Phospholipase A2 activating protein (PLAA), Oryctolagus cuniculus

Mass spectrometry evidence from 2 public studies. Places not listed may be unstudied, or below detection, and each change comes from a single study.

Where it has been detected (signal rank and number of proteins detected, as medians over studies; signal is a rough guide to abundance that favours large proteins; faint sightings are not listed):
heart left ventricle | rank 600 of 4300 (1 study)

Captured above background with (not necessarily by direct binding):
Atp5 presequence-DHFR pull-down vs DHFR alone, in anti-DHFR immunoprecipitates from rabbit reticulocyte lysate containing in vitro synthesized DHFR: quantified only in Atp5-DHFR (n=3)
Su9 presequence-DHFR pull-down vs DHFR alone, in anti-DHFR immunoprecipitates from rabbit reticulocyte lysate containing in vitro synthesized DHFR: quantified only in Su9-DHFR (n=3)